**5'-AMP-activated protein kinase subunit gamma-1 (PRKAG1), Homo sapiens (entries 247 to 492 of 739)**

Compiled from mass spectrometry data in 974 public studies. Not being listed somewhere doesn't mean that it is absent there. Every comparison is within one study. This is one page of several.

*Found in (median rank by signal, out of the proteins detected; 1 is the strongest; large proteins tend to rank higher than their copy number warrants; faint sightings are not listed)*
meibomian gland carcinoma cells; #1700 of 3800 (1 study)
HEK293T cells; #2200 of 5800 (33 studies, middle half 1900 to 2900)
rectal cancer; #1800 of 4000 (1 study)
colon mucosa; #1700 of 3700 (4 studies, 1400 to 2200)
UT-7 cells; #2200 of 5900 (1 study)
SeAx cells; #1700 of 3500 (1 study)
astrocytes (Homo sapiens with Severe acute respiratory syndrome coronavirus 2); #2100 of 5600 (1 study)
293T cells; #2100 of 5400 (2 studies, 2000 to 2200)
visceral adipose tissue; #1400 of 2500 (1 study)
double-positive cells; #2200 of 5800 (1 study)
Caki-2 cells; #1600 of 3300 (1 study)
MDA-MB-468 cells; #2200 of 6200 (4 studies, 1800 to 2400)
MEG-01 cells; #2400 of 7300 (2 studies, 1700 to 3100)
occipital artery; #1800 of 4200 (1 study)
cerebral organoids; #2200 of 6100 (7 studies, 1000 to 3600)
iPSC-derived neural cells; #2600 of 8300 (1 study)
SH-SY5Y cells; #2500 of 7500 (11 studies, middle half 2100 to 2800)
OE19 cells; #1600 of 3200 (1 study)
LS180 cells; #3000 of 11000 (1 study)
trophectoderm stem cells; #1600 of 3000 (1 study)
substantia nigra; #2000 of 5000 (2 studies, 1800 to 2300)
HEK293 cells; #2200 of 6000 (39 studies, middle half 1600 to 2600)
22Rv1 cells; #2200 of 6000 (5 studies, 2100 to 3400)
dermal microvascular endothelial cells; #2400 of 6700 (2 studies, 1100 to 3600)
thyroid gland; #1900 of 4100 (2 studies, 1300 to 2400)
glioblastoma cells; #2500 of 7200 (3 studies, 1800 to 2700)
SUM159PT cells; #2200 of 5600 (5 studies, 1900 to 3700)
monocytes (Homo sapiens with Zika virus); #1500 of 2800 (1 study)
JHOC-5 cells; #2400 of 6900 (2 studies, 2100 to 2700)
stem cell-derived cardiomyocyte aggregates; #1800 of 4000 (1 study)
granulosa cells; #2100 of 5200 (2 studies, 1600 to 2600)
LM3 cells; #2100 of 5300 (1 study)
exocrine pancreas parenchyma; #1400 of 2500 (1 study)
fibroblasts; #2400 of 6800 (5 studies, 1700 to 2900)
cultured adipocytes; #2300 of 6000 (1 study)
BT-474 cells; #2200 of 5800 (4 studies, 1600 to 2600)
trophectoderm-like cells; #2700 of 8600 (1 study)
bone marrow mesenchymal stem cells; #2200 of 5500 (2 studies, 1900 to 2400)
colorectal adenoma; #2100 of 5200 (2 studies, 2000 to 2200)
brainstem; #1900 of 4000 (1 study)
fibroblasts (Homo sapiens with Human betaherpesvirus 5); #2400 of 6900 (1 study)
NCI-H292 cells; #2300 of 6000 (1 study)
HFFF-TERT fibroblasts (Homo sapiens with human cytomegalovirus); #2500 of 7300 (1 study)
SW480 cells; #2500 of 7400 (6 studies, 1300 to 3100)
urothelial tumor cells; #1800 of 3700 (1 study)
skin; #1900 of 4200 (6 studies, 1000 to 2600)
iPSC-derived macrophages; #2000 of 4500 (4 studies, 1500 to 3600)
H441 cells; #2600 of 7700 (2 studies, 2400 to 2800)
HepaRG cells; #1400 of 2300 (2 studies, 1200 to 1700)
type 1 skeletal muscle fibers; #1300 of 1900 (1 study)
astrocytes (Homo sapiens with Human immunodeficiency virus 1 with Severe acute respiratory syndrome coronavirus 2); #2200 of 5600 (1 study)
HEK293 Flp-In cells; #2800 of 8400 (1 study)
NALM-6 cells; #2700 of 8100 (1 study)
THP-1 cells; #2300 of 6000 (9 studies, middle half 2000 to 2800)
A549 cells; #2500 of 6900 (21 studies, middle half 1900 to 2900)
olfactory neuroepithelial cells; #1600 of 2900 (1 study)
CHME3 cells; #1900 of 3800 (1 study)
D283 Med cells; #3000 of 9600 (1 study)
GAMG cells; #2500 of 7000 (2 studies, 1600 to 3400)
teratoma; #1800 of 3400 (1 study)
myoblasts; #1800 of 3400 (1 study)
Panc-1 cells; #2500 of 6600 (5 studies, 1500 to 4000)
A549 cells (Homo sapiens with Severe acute respiratory syndrome coronavirus 2); #2200 of 5200 (2 studies, 1900 to 2500)
pancreatic islets; #2200 of 5200 (2 studies, 2000 to 2400)
cardiac organoids; #2500 of 6600 (1 study)
iPSC-derived endothelial cells; #2500 of 6700 (1 study)
HEL92.1.7 cells; #2400 of 5800 (1 study)
pericytes (Homo sapiens with Human immunodeficiency virus 1 with Severe acute respiratory syndrome coronavirus 2); #2500 of 6500 (1 study)
coronary artery smooth muscle cells; #1900 of 3700 (2 studies, 1800 to 1900)
germinal vesicle oocytes; #2400 of 6000 (1 study)
skin organoid epidermis; #2600 of 7100 (1 study)
patient-derived tumoroids; #2500 of 6600 (1 study)
neurons; #2400 of 5800 (1 study)
memory T cells; #2300 of 5500 (1 study)
mobilized peripheral blood CD34+ cells; #2800 of 8300 (1 study)
HUVEC-CS cells; #2400 of 5900 (1 study)
ML-2 cells; #2400 of 5800 (1 study)
A2780 cells; #2700 of 7300 (3 studies, 2200 to 3200)
U1 cells (Homo sapiens with Human immunodeficiency virus 1); #2500 of 6400 (1 study)
podocytes; #1600 of 2700 (2 studies, 1300 to 1900)
differentiated neural progenitor cells; #2400 of 5900 (1 study)
SCC61 cells; #1800 of 3300 (1 study)
HFFF-TERT fibroblasts (Homo sapiens with Human betaherpesvirus 5); #2600 of 7000 (2 studies, 2300 to 3000)
MV4-11 cells; #2600 of 6700 (5 studies, 2400 to 4100)
MDA-MB-231 cells; #2300 of 5100 (23 studies, middle half 2000 to 2600)
cerebellum; #1900 of 3500 (2 studies, 1800 to 2000)
DAOY cells; #2500 of 5900 (2 studies, 2000 to 2900)
Calu-3 cells; #2700 of 7400 (2 studies, 2300 to 3200)
head and neck squamous cell carcinoma tumor; #3100 of 9200 (1 study)
heart; #2100 of 4200 (3 studies, 1500 to 2400)
DKFZ-BT40 cells; #2400 of 5600 (1 study)
hTERT RPE-1 cells; #2700 of 7100 (3 studies, 1800 to 4000)
fibroblasts (Homo sapiens with human cytomegalovirus); #2600 of 6600 (1 study)
skeletal muscle myotubes; #1900 of 3400 (2 studies, 1400 to 2400)
IMR-90 cells; #2800 of 7500 (1 study)
PNT1A cells; #2300 of 5300 (1 study)
BT-549 cells; #2700 of 7000 (3 studies, 2100 to 4900)
foreskin fibroblasts; #2700 of 7200 (1 study)
AML blasts; #2400 of 5800 (2 studies, 1400 to 3500)
iPSC-derived cardiomyocytes; #2500 of 6200 (5 studies, 1500 to 4500)
A549-ACE2 cells (Homo sapiens with Severe acute respiratory syndrome coronavirus 2); #2400 of 5700 (3 studies, 2100 to 3700)
lung adenocarcinoma cells; #2700 of 7100 (2 studies, 2700 to 2800)
renal proximal tubular epithelial cells (Homo sapiens with BK polyomavirus); #2800 of 7500 (1 study)
OE33 cells; #2200 of 4600 (2 studies, 1400 to 3000)
SIG-M5 cells; #2500 of 5800 (1 study)
kidney tubules; #2300 of 5000 (1 study)
SW620 cells; #2700 of 6800 (3 studies, 1900 to 2900)
SD-1 cells; #2500 of 5700 (1 study)
pleura; #2400 of 5500 (1 study)
embryonic stem cells; #2900 of 8100 (4 studies, 2600 to 3900)
A549-hACE2 cells (Homo sapiens with Severe acute respiratory syndrome coronavirus 2); #2700 of 6700 (1 study)
myoblasts (Homo sapiens with Zika virus); #1900 of 3300 (1 study)
pancreatic stellate cells; #2100 of 4200 (1 study)
choroid plexus organoids; #2600 of 6300 (1 study)
nasal epithelium ALI culture (Homo sapiens with Severe acute respiratory syndrome coronavirus 2); #2200 of 4300 (1 study)
hTERT-BJ-5ta fibroblasts; #1600 of 2300 (1 study)
COR-L24 cells; #3000 of 8500 (1 study)
gastric cancer cell lines; #2900 of 7500 (1 study)
HEL cells; #2400 of 5500 (1 study)
A549-hACE2 cells; #2700 of 6700 (1 study)
liver endothelial cells; #3000 of 8400 (1 study)
right ventricle myocardium; #1700 of 2600 (1 study)
MKN45 cells; #1600 of 2400 (1 study)
proximal tubular epithelial cells; #2600 of 6400 (1 study)
interventricular septum; #2400 of 5400 (1 study)
skin fibroblasts; #2200 of 4300 (6 studies, 1900 to 5500)
sensorimotor cortex; #1900 of 3200 (1 study)
urothelial cells; #2900 of 7500 (1 study)
peripheral blood leukemia cells; #2500 of 5600 (3 studies, 2400 to 3600)
MEL202 R625G-DEG cells; #3000 of 7900 (1 study)
nasal epithelium ALI culture; #2200 of 4300 (1 study)
renal proximal tubular epithelial cells; #2900 of 7500 (1 study)
valve interstitial cells; #2900 of 7600 (1 study)
pericytes (Homo sapiens with Severe acute respiratory syndrome coronavirus 2); #2700 of 6500 (1 study)
intestine; #1700 of 2600 (1 study)
naive T cells; #2500 of 5400 (1 study)
OV231 cells; #2800 of 7200 (1 study)
leukemic stem/progenitor cells; #3000 of 7800 (1 study)
bone marrow stromal stem cells; #2000 of 3700 (1 study)
2-cell embryo; #2600 of 6100 (1 study)
LPS141 cells; #2700 of 6600 (1 study)
middle temporal gyrus; #1900 of 3200 (1 study)
patient-derived glioblastoma cells; #2100 of 4100 (1 study)
KM12 cells; #2500 of 5500 (2 studies, 1800 to 3200)
Huh7 cells; #2900 of 7400 (9 studies, middle half 2400 to 3000)
U937 cells; #2600 of 6100 (4 studies, 2000 to 3300)
neural stem cells; #3100 of 8400 (2 studies, 2400 to 3800)
SK-BR-3 cells; #2500 of 5700 (2 studies, 1700 to 3400)
HEK293A cells; #2200 of 4400 (1 study)
glioblastoma tumor; #1900 of 3100 (1 study)
LN-229 cells; #1800 of 2900 (1 study)
KG-1a cells; #2600 of 6000 (1 study)
EA.hy926 cells; #3000 of 7900 (2 studies, 2100 to 3900)
SW1990 cells; #2800 of 7000 (1 study)
HFE145 cells; #1700 of 2400 (1 study)
carotid atherosclerotic plaque; #2300 of 4400 (1 study)
NB4 cells; #2600 of 6000 (1 study)
muscle-tendon tissue; #1900 of 3000 (1 study)
HT-1080 cells; #2400 of 5000 (5 studies, 1800 to 2800)
MCF10A cells; #2900 of 7300 (4 studies, 2500 to 3100)
urothelial cells (Homo sapiens with BK polyomavirus); #3000 of 7500 (1 study)
PLB-985 cells; #2600 of 5900 (1 study)
aortic endothelial cells; #2700 of 6100 (2 studies, 2200 to 3200)
cervical squamous cell carcinoma cells; #2700 of 6300 (1 study)
CD8+ CAR-T cells; #2700 of 6400 (1 study)
HUVEC; #3000 of 7500 (4 studies, 2200 to 4000)
OCI-AML5 cells; #2600 of 5900 (1 study)
BT-20 cells; #2700 of 6000 (2 studies, 2200 to 3100)
myospheres; #1700 of 2500 (1 study)
craniopharyngioma; #2100 of 3600 (1 study)
BJ-5ta cells; #2800 of 6400 (1 study)
Ramos cells; #2800 of 6600 (3 studies, 2300 to 4300)
HepG2 cells; #2800 of 6700 (17 studies, middle half 2500 to 3300)
A549-ACE2 cells; #2600 of 5700 (3 studies, 2000 to 3700)
keratinocytes; #2200 of 4100 (4 studies, 1900 to 2500)
A431 cells; #3100 of 8000 (2 studies, 2700 to 3500)
HaCaT cells; #3200 of 8400 (3 studies, 2300 to 3300)
ES-2 cells; #2400 of 4800 (1 study)
low-density neutrophils; #2000 of 3100 (1 study)
blood; #2100 of 3400 (1 study)
medulloblastoma tumor; #3200 of 8300 (1 study)
stem cell-derived cerebral organoids; #2600 of 5600 (1 study)
KG-1 cells; #2800 of 6000 (1 study)
circulating osteoprogenitor cells; #1900 of 2900 (1 study)
HL-60 cells; #2600 of 5400 (3 studies, 2300 to 2800)
Huh-7 Lunet cells; #1900 of 2700 (1 study)
colon submucosa/wall; #2000 of 3000 (1 study)
blood outgrowth endothelial cells; #3300 of 8300 (1 study)
NT2-D1 cells; #2500 of 4800 (1 study)
skull bone marrow; #2400 of 4300 (1 study)
aortic valve; #2200 of 3800 (1 study)
HLE-B3 cells; #2400 of 4600 (1 study)
imBMEP-A cells; #2100 of 3500 (1 study)
induced pluripotent stem cells; #3200 of 7800 (13 studies, middle half 2800 to 3600)
A549 cells (Homo sapiens with Human adenovirus C serotype 5); #2700 of 5600 (1 study)
HPAC cells; #2800 of 6100 (1 study)
VCaP cells; #2900 of 6300 (2 studies, 2800 to 2900)
monocyte-derived macrophages; #2700 of 5800 (5 studies, 2100 to 4400)
RS4;11 cells; #2800 of 5800 (1 study)
HepAD38 cells; #2400 of 4400 (1 study)
CD4+ CAR-T cells; #2600 of 5100 (1 study)
HCT116 cells; #2900 of 6300 (20 studies, middle half 2600 to 3300)
ABC-1 cells; #2100 of 3300 (1 study)
glioblastoma stem cells; #2100 of 3400 (1 study)
lung endothelial cells; #3400 of 8500 (1 study)
honeycomb cyst airway; #2200 of 3500 (1 study)
KURAMOCHI cells; #2600 of 5100 (1 study)
motor cortex; #2000 of 3000 (1 study)
pelvis bone marrow; #2700 of 5500 (1 study)
urinary bladder; #2500 of 4600 (1 study)
MelJuSo cells; #2600 of 5000 (2 studies, 2000 to 3200)
pancreatic cancer cell lines; #2200 of 3500 (1 study)
A549 cells (Homo sapiens with Simian adenovirus Y25 with Severe acute respiratory syndrome coronavirus 2); #3000 of 6400 (1 study)
SET-2 cells; #2900 of 5900 (1 study)
iPSC-derived neurons; #3100 of 6800 (4 studies, 1700 to 3800)
cytotrophoblast progenitor cells; #2000 of 2900 (1 study)
heart left ventricle; #3100 of 6800 (2 studies, 1900 to 4300)
metastatic pancreatic ductal adenocarcinoma tumor; #3100 of 7000 (1 study)
AML cells; #2900 of 5800 (4 studies, 1500 to 4000)
EOL-1 cells; #2900 of 5900 (1 study)
HD-MB03 cells; #2500 of 4300 (2 studies, 2300 to 2700)
medulloblastoma; #3300 of 7700 (2 studies, 3200 to 3500)
coronary artery endothelial cells; #2600 of 4800 (1 study)
KGN cells; #2600 of 4600 (2 studies, 2500 to 2600)
iPSC-derived cortical neurons; #2800 of 5500 (2 studies, 2600 to 3100)
ileum; #2300 of 3500 (1 study)
diffuse intrinsic pontine glioma cells; #2400 of 4100 (1 study)
pancreatic duct-like organoids; #2800 of 5200 (2 studies, 2400 to 3100)
N/TERT-1 keratinocytes; #3200 of 6900 (1 study)
dentate gyrus; #2700 of 4900 (1 study)
KARPAS-45 cells; #2200 of 3400 (1 study)
PL-21 cells; #2900 of 5700 (1 study)
iPS cells; #2600 of 4300 (3 studies, 2100 to 3300)
MOLM-13 cells; #3000 of 5800 (3 studies, 2100 to 3100)
MIA PaCa-2 cells; #2900 of 5700 (6 studies, 2500 to 3500)
THP-1 macrophages; #2900 of 5500 (5 studies, 2000 to 4400)
MM.1S cells; #3200 of 6900 (4 studies, 2600 to 3600)
iPSC-derived podocytes; #2300 of 3400 (1 study)
brain endothelial cells; #3600 of 8500 (1 study)
pluripotent stem cells; #2900 of 5600 (1 study)
MM6 cells; #3000 of 5900 (1 study)
bile duct; #2700 of 4600 (1 study)
cancer cell lines; #3300 of 6900 (2 studies, 2800 to 3700)
monocyte-derived mature dendritic cells (Homo sapiens with Human alphaherpesvirus 2); #2500 of 3900 (1 study)
ChiPS4 cells; #2400 of 3900 (1 study)
HCC1937 cells; #2500 of 4100 (1 study)